Title: CYP1A2 Cytochrome P450 1A2 in Homo sapiens

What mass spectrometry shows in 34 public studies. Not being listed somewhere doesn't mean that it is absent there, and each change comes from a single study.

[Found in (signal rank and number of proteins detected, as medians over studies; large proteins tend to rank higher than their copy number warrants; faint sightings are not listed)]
• hepatocytes [#180 of 3500 (7 studies, 130 to 330)]
• liver [#290 of 4700 (19 studies, middle half 230 to 430)]
• hepatocyte spheroids [#280 of 3200 (3 studies, 210 to 550)]
• liver spheroids [#400 of 3700 (2 studies, 380 to 420)]
• primary hepatocytes [#480 of 4900 (3 studies, 280 to 1100)]
• liver microtissues [#510 of 1300 (1 study)]
• metastatic pancreatic ductal adenocarcinoma tumor [#1700 of 7000 (1 study)]

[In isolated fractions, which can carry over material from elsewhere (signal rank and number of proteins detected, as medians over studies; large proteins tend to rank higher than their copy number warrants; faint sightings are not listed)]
• liver, microsomes [#45 of 3800 (1 study)]
• liver, low-speed pellet [#250 of 3600 (1 study)]
• liver, RIPA-soluble fraction [#480 of 2200 (1 study)]

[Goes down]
• liver tissue from patients with hepatocellular carcinoma | hepatocellular carcinoma tumor vs adjacent non-tumor tissue | 29× (n=124)
• liver tissue of hepatocellular carcinoma patients | hepatocellular carcinoma tumor vs matched adjacent non-tumor tissue | 16× (n=8)
• formalin-fixed paraffin-embedded liver tissue from patients with hepatocellular carcinoma | lymphocyte-rich hepatocellular carcinoma vs adjacent normal tissue | 2× (n=13)
• immune cell-depleted cell pellets (tumor, hepatocyte and stromal cells) from liver tissue of patients with hepatocellular carcinoma | hepatocellular carcinoma tumor vs adjacent non-tumorous liver | 20× (n=29)
• RIPA-soluble protein fraction of human liver tissue | severe alcohol-related hepatitis vs healthy liver | 78× (n=11)
• RIPA-soluble protein fraction of human liver tissue | alcohol-related cirrhosis vs healthy liver | 18× (n=11)
• RIPA-insoluble protein fraction of human liver tissue | severe alcohol-related hepatitis vs healthy liver | quantified only in Healthy (n=11)

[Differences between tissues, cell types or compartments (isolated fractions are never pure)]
• Homo sapiens | liver sinusoidal endothelial cells vs hepatocytes | quantified only in Hepatocytes (n=3)